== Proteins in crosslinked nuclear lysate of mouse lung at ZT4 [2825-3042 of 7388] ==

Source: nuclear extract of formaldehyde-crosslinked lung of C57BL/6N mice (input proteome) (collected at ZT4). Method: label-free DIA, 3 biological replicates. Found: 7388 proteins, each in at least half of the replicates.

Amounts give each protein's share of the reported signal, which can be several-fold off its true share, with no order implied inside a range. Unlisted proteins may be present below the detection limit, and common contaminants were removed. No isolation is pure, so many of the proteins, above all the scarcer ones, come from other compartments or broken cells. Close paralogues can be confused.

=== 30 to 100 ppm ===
* Long-chain-fatty-acid--CoA ligase 4 (Acsl4)
* ADP-dependent glucokinase (Adpgk)
* Rho guanine nucleotide exchange factor 6 (Arhgef6)
* ADP-ribosylation factor-like protein 1 (Arl1)
* Ecto-ADP-ribosyltransferase 4 (Art4)
* 2-oxoisovalerate dehydrogenase subunit beta, mitochondrial (Bckdhb)
* Ceramide synthase 2 (Cers2)
* Complement factor B (Cfb)
* COMM domain-containing protein 10 (Commd10)
* L-xylulose reductase (Dcxr)
* Enhancer of mRNA-decapping protein 4 (Edc4)
* FERM domain-containing protein 4A (Frmd4a)
* H/ACA ribonucleoprotein complex subunit 1 (Gar1)
* Integrin alpha-5 (Itga5)
* Integrin beta-5 (Itgb5)
* Kinesin light chain 2 (Klc2)
* Krueppel-like factor 13 (Klf13)
* Lysocardiolipin acyltransferase 1 (Lclat1)
* DISP complex protein LRCH3 (Lrch3)
* Membrane-associated guanylate kinase, WW and PDZ domain-containing protein 1 (Magi1)
* DNA replication licensing factor MCM7 (Mcm7)
* RIKEN cDNA 0610012G03 gene (Ncbp2as2)
* Outer dense fiber protein 2 (Odf2)
* Bifunctional phosphoribosylaminoimidazole carboxylase/phosphoribosylaminoimidazole succinocarboxamide synthetase (Paics)
* Poly [ADP-ribose] polymerase 1 (Parp1)
* DNA-directed RNA polymerases I, II, and III subunit RPABC3 (Polr2h)
* Protoporphyrinogen oxidase (Ppox)
* Receptor-type tyrosine-protein phosphatase eta (Ptprj)
* Pyrroline-5-carboxylate reductase 2 (Pycr2)
* RNA-binding protein 5 (Rbm5)
* Regulator of cell cycle RGCC (Rgcc)
* SAP30-binding protein (Sap30bp)
* Acyl-CoA desaturase 1 (Scd1)
* Single Ig IL-1-related receptor (Sigirr)
* Mothers against decapentaplegic homolog 4 (Smad4)
* Small acidic protein (Smap)
* Sorting nexin-7 (Snx7)
* Transcription elongation factor SPT5 (Supt5h)
* Tripeptidyl-peptidase 2 (Tpp2)
* Transient receptor potential cation channel subfamily V member 4 (Trpv4)
* UBX domain-containing protein 2B (Ubxn2b)
* Vacuolar protein-sorting-associated protein 36 (Vps36)
* WD repeat-containing protein 26 (Wdr26)
* Serine/threonine-protein kinase WNK1 (Wnk1)
* Zinc finger CCCH domain-containing protein 15 (Zc3h15)

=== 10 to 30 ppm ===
* Bile salt export pump (Abcb11)
* ATP-binding cassette sub-family F member 1 (Abcf1)
* Isobutyryl-CoA dehydrogenase, mitochondrial (Acad8)
* Acyl-coenzyme A oxidase-like protein (Acoxl)
* Tartrate-resistant acid phosphatase type 5 (Acp5)
* A-kinase anchor protein 8 (Akap8)
* Aldo-keto reductase family 1, member B10 (aldose reductase) (Akr1b10)
* Protein AMBP (Ambp)
* AMP deaminase 3 (Ampd3)
* Anaphase-promoting complex subunit 2 (Anapc2)
* Ankyrin repeat and SAM domain-containing protein 3 (Anks3)
* Rho guanine nucleotide exchange factor 15 (Arhgef15)
* Rho guanine nucleotide exchange factor 18 (Arhgef18)
* Tether containing UBX domain for GLUT4 (Aspscr1)
* ATPase family AAA domain-containing protein 3A (Atad3a)
* Ubiquitin-like protein ATG12 (Atg12)
* Endoplasmic reticulum transmembrane helix translocase (Atp13a1)
* Transcriptional regulator ATRX (Atrx)
* Dual E2 ubiquitin-conjugating enzyme/E3 ubiquitin-protein ligase BIRC6 (Birc6)
* UPF0696 protein C11orf68 homolog (Bles03)
* Biogenesis of lysosome-related organelles complex 1 subunit 3 (Bloc1s3)
* Protein BUD31 homolog (Bud31)
* Coiled-coil domain-containing protein 141 (Ccdc141)
* Coiled-coil domain-containing protein 9 (Ccdc9)
* OX-2 membrane glycoprotein (Cd200)
* Cyclin-dependent kinase 6 (Cdk6)
* ATP-dependent clpX-like chaperone, mitochondrial (Clpx)
* CCR4-NOT transcription complex subunit 1 (Cnot1)
* Procollagen galactosyltransferase 1 (Colgalt1)
* Cysteine and glycine-rich protein 2 (Csrp2)
* Cleavage stimulation factor subunit 3 (Cstf3)
* Cytochrome P450 20A1 (Cyp20a1)
* DDB1- and CUL4-associated factor 7 (Dcaf7)
* Discoidin domain-containing receptor 2 (Ddr2)
* ATP-dependent RNA helicase DDX19A (Ddx19a)
* Nucleolar RNA helicase 2 (Ddx21)
* Protein diaphanous homolog 2 (Diaph2)
* DnaJ homolog subfamily A member 3, mitochondrial (Dnaja3)
* DnaJ homolog subfamily B member 1 (Dnajb1)
* DnaJ homolog subfamily C member 24 (Dnajc24)
* Dedicator of cytokinesis protein 1 (Dock1)
* Dihydropyrimidinase-related protein 5 (Dpysl5)
* Endothelial cell-specific chemotaxis regulator (Ecscr)
* Selenocysteine-specific elongation factor (Eefsec)
* Elongation factor-like GTPase 1 (Efl1)
* ER membrane protein complex subunit 3 (Emc3)
* Protein enabled homolog (Enah)
* Histone acetyltransferase p300 (Ep300)
* Band 4.1-like protein 1 (Epb41l1)
* Epidermal growth factor receptor kinase substrate 8-like protein 1 (Eps8l1)
* Protein eva-1 homolog B (Eva1b)
* Exocyst complex component 3 (Exoc3)
* Exosome complex exonuclease RRP42 (Exosc7)
* Coagulation factor V (F5)
* Oxaloacetate tautomerase Fahd2a, mitochondrial (Fahd2a)
* Family with sequence similarity 98, member C (Fam98c)
* F-box only protein 7 (Fbxo7)
* Peptidyl-prolyl cis-trans isomerase FKBP11 (Fkbp11)
* Peptidyl-prolyl cis-trans isomerase FKBP8 (Fkbp8)
* Protein FRG1 (Frg1)
* GTPase IMAP family member 8 (Gimap8)
* G-protein-signaling modulator 3 (Gpsm3)
* Glutathione S-transferase Mu 5 (Gstm5)
* Very-long-chain (3R)-3-hydroxyacyl-CoA dehydratase 2 (Hacd2)
* Hydroxyacylglutathione hydrolase, mitochondrial (Hagh)
* Histone deacetylase 7 (Hdac7)
* Haloacid dehalogenase-like hydrolase domain-containing 5 (Hdhd5)
* Beta-hexosaminidase subunit alpha (Hexa)
* Beta-hexosaminidase subunit beta (Hexb)
* Homer protein homolog 1 (Homer1)
* Importin-8 (Ipo8)
* Iron-sulfur cluster assembly 2 homolog, mitochondrial (Isca2)
* Iron-sulfur cluster assembly enzyme ISCU (Iscu)
* T-cell immunomodulatory protein (Itfg1)
* Inter-alpha-trypsin inhibitor heavy chain H1 (Itih1)
* Inter-alpha-trypsin inhibitor heavy chain H3 (Itih3)
* Intersectin-2 (Itsn2)
* E3 ubiquitin-protein ligase KCMF1 (Kcmf1)
* Kinesin light chain 3 (Klc3)
* Importin subunit alpha-4 (Kpna3)
* Serine/threonine-protein kinase LMTK2 (Lmtk2)
* Lipopolysaccharide-responsive and beige-like anchor protein (Lrba)
* Leucine-rich repeat and calponin homology domain-containing protein 1 (Lrch1)
* Volume-regulated anion channel subunit LRRC8A (Lrrc8a)
* Volume-regulated anion channel subunit LRRC8C (Lrrc8c)
* Leucine rich adaptor protein 1-like (Lurap1l)
* M-phase phosphoprotein 6 (Mphosph6)
* Mannose-6-phosphate isomerase (Mpi)
* Mesothelin (Msln)
* Mitochondrial amidoxime reducing component 2 (Mtarc2)
* Translation initiation factor IF-2, mitochondrial (Mtif2)
* Myeloid-associated differentiation marker (Myadm)
* Myb-binding protein 1A (Mybbp1a)
* Unconventional myosin-IXb (Myo9b)
* N-alpha-acetyltransferase 15, NatA auxiliary subunit (Naa15)
* NAD kinase 2, mitochondrial (Nadk2)
* NEDD8-activating enzyme E1 regulatory subunit (Nae1)
* Arylamine N-acetyltransferase 2 (Nat2)
* Nuclear cap-binding protein subunit 1 (Ncbp1)
* Nuclear factor 1 C-type (Nfic)
* Protein NipSnap homolog 1 (Nipsnap1)
* Nucleotide-binding oligomerization domain-containing protein 1 (Nod1)
* Nucleolar protein 3 (Nol3)
* Neurogenic locus notch homolog protein 3 (Notch3)
* Nucleoplasmin-3 (Npm3)
* 5'-nucleotidase domain containing 2 (Nt5dc2)
* Netrin-4 (Ntn4)
* Nuclear pore complex protein Nup50 (Nup50)
* Oxysterol-binding protein-related protein 6 (Osbpl6)
* Oxysterol-binding protein-related protein 8 (Osbpl8)
* Polyadenylate-binding protein (Pabpc4)
* Phosphofurin acidic cluster sorting protein 2 (Pacs2)
* Palmdelphin (Palmd)
* Peroxisomal N(1)-acetyl-spermine/spermidine oxidase (Paox)
* Protein mono-ADP-ribosyltransferase PARP3 (Parp3)
* [Pyruvate dehydrogenase (acetyl-transferring)] kinase isozyme 3, mitochondrial (Pdk3)
* Sister chromatid cohesion protein PDS5 homolog A (Pds5a)
* Phosphoribosylformylglycinamidine synthase (Pfas)
* Membrane-associated progesterone receptor component 2 (Pgrmc2)
* Peptidyl-prolyl cis-trans isomerase NIMA-interacting 4 (Pin4)
* Membrane-associated phosphatidylinositol transfer protein 2 (Pitpnm2)
* Phospholipase B-like 1 (Plbd1)
* Perilipin-2 (Plin2)
* DNA-directed RNA polymerase II subunit RPB1 (Polr2a)
* DNA-directed RNA polymerase II subunit RPB3 (Polr2c)
* Ppfia1 protein (Ppfia1)
* Protein phosphatase 1G (Ppm1g)
* Nuclear inhibitor of protein phosphatase 1 (Ppp1r8)
* Isoform of Q7TN74, Protein phosphatase 1, regulatory subunit 9A (Ppp1r9a)
* Serine/threonine-protein phosphatase 6 catalytic subunit (Ppp6c)
* Pre-mRNA-processing factor 6 (Prpf6)
* Proteasome subunit beta type-10 (Psmb10)
* Receptor-type tyrosine-protein phosphatase F (Ptprf)
* Peptidyl-tRNA hydrolase 2, mitochondrial (Ptrh2)
* Parvalbumin alpha (Pvalb)
* Ashwin (Q922M7)
* Rab11 family-interacting protein 5 (Rab11fip5)
* Ras-related protein Rab-31 (Rab31)
* Rab GTPase-activating protein 1 (Rabgap1)
* Ras-related protein Rap-1A (Rap1a)
* Ammonium transporter Rh type A (Rhag)
* RILP-like protein 1 (Rilpl1)
* Ras and Rab interactor 3 (Rin3)
* E3 ubiquitin-protein ligase BRE1B (Rnf40)
* Replication protein A 14 kDa subunit (Rpa3)
* Large ribosomal subunit protein uL29 (Rpl35)
* Large ribosomal subunit protein eL37 (Rpl37)
* Ras-related GTP-binding protein C (Rragc)
* Secretory carrier-associated membrane protein 2 (Scamp2)
* Sodium channel regulatory subunit beta-3 (Scn3b)
* Signal peptide, CUB and EGF-like domain-containing protein 2 (Scube2)
* Protein transport protein Sec24A (Sec24a)
* Translocation protein SEC62 (Sec62)
* Selenoprotein F (Selenof)
* Serine incorporator 3 (Serinc3)
* Alpha-1-antitrypsin 1-5 (Serpina1e)
* SRA stem-loop-interacting RNA-binding protein, mitochondrial (Slirp)
* Mothers against decapentaplegic homolog 5 (Smad5)
* SRSF protein kinase 1 (Srpk1)
* Sulfotransferase 1C2 (Sult1c2)
* DNA repair protein SWI5 homolog (Swi5)
* Tax1-binding protein 3 (Tax1bp3)
* TGF-beta receptor type-2 (Tgfbr2)
* Troponin T, slow skeletal muscle (Tnnt1)
* E3 ubiquitin-protein ligase TRIM58 (Trim58)
* Translin-associated protein X (Tsnax)
* Thioredoxin reductase 2, mitochondrial (Txnrd2)
* E3 ubiquitin-protein ligase UBR1 (Ubr1)
* UBX domain-containing protein 6 (Ubxn6)
* Intermembrane lipid transfer protein VPS13C (Vps13c)
* Vacuolar protein sorting-associated protein 33A (Vps33a)
* WD repeat-containing protein 11 (Wdr11)
* E3 ubiquitin-protein ligase ZNRF2 (Znrf2)